## orf19.10730 – Metallophos domain-containing protein, Candida albicans

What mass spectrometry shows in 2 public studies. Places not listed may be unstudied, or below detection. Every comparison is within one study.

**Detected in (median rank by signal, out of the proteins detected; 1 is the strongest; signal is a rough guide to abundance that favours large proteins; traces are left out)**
- cultured cells [#1500 of 3300 (1 study)]
- bone marrow-derived macrophages (Mus musculus with Candida albicans) [#2900 of 9300 (1 study)]

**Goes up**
- Candida albicans SC5314 cells; Spider medium vs YNB minimal medium: 2.2-fold (n=4)